**Rattus norvegicus Aldh1a2 (Retinal dehydrogenase 2) [Q63639]**

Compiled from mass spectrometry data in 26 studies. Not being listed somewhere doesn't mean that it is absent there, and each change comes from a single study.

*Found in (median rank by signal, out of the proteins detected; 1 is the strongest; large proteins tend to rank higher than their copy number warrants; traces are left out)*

spermatids [#790 of 4200 (1 study)]
spermatocytes [#820 of 4300 (1 study)]
submandibular gland [#960 of 4700 (1 study)]
spinal cord [#1500 of 6200 (3 studies, 650 to 2900)]
trigeminal ganglion [#1400 of 4800 (1 study)]
cardiac fibroblasts [#1100 of 2800 (1 study)]
lung [#1700 of 5100 (3 studies, 840 to 1700)]
testis [#1400 of 2900 (3 studies, 1000 to 1400)]
medial amygdala [#2200 of 4500 (1 study)]
cardiomyocytes [#2000 of 3500 (2 studies, 760 to 3100)]
frontal cortex [#2500 of 5800 (2 studies, 2500 to 2600)]
lateral septum [#2300 of 3800 (1 study)]
kidney [#3200 of 7300 (3 studies, 740 to 3600)]
neurointermediate lobe of pituitary [#3500 of 7400 (2 studies, 2900 to 4100)]
Sertoli cells [#3000 of 4400 (1 study)]
heart primordium [#3900 of 7200 (1 study)]
left ventricle [#3700 of 5400 (1 study)]
glomerulus [#4000 of 6200 (1 study)]
primitive heart tube [#4900 of 7100 (1 study)]

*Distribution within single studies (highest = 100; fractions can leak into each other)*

testis 100, lung 67, skeletal muscle 36, kidney 21
microvascular fragment spheroids 100, angiotumoroids 34

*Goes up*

Tbx18 transduction vs GFP transduction — neonatal rat ventricular myocytes in culture — 1.8x (n=5)

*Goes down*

angiotumoroid (tumor cells plus microvascular fragments) vs microvascular fragment spheroid — angiotumoroids of primary rat breast tumor cells co-cultured with adipose-derived microvascular fragments in low-attachment culture vs spheroids of rat adipose-derived microvascular fragments grown in low-attachment culture — 2.9x (n=4)

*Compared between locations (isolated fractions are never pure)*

cardiac fibroblasts vs cardiomyocytes — Rattus norvegicus — 4.9x higher (n=3)
lung vs kidney — Rattus norvegicus — 3x higher (n=4)
leg muscle vs kidney — Rattus norvegicus — 1.9x higher (n=4)
testis vs liver, both fresh frozen — Rattus norvegicus — quantified only in testis frozen (n=4)
testis vs kidney — Rattus norvegicus — 4.9x higher (n=4)